SAOUHSC_00319 (Bac_luciferase domain-containing protein) in Staphylococcus aureus [Q2G136]

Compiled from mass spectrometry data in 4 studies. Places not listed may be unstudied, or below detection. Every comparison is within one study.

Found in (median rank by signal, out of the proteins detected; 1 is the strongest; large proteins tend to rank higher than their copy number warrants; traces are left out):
• cultured cells; no. 1000 of 1500 (2 studies, 880 to 1100)

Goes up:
• ciprofloxacin-resistant Staphylococcus aureus (strain NCTC 8325 background) | A549 cell infection environment vs TSB medium | 2.1× (n=3)

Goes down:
• ciprofloxacin-resistant Staphylococcus aureus (strain NCTC 8325 background) vs ciprofloxacin-sensitive Staphylococcus aureus (strain NCTC 8325 background) | ciprofloxacin-resistant vs ciprofloxacin-sensitive strain, both in TSB medium | 1.6× (n=3)
• Staphylococcus aureus USA300 JE2 strains grown in Mueller-Hinton broth | monensin-resistant mutant 2 vs susceptible parent strain | 2.1× (n=2)
• Staphylococcus aureus USA300 JE2 strains grown in Mueller-Hinton broth | monensin-resistant mutant 4 vs susceptible parent strain | 1.8× (n=2)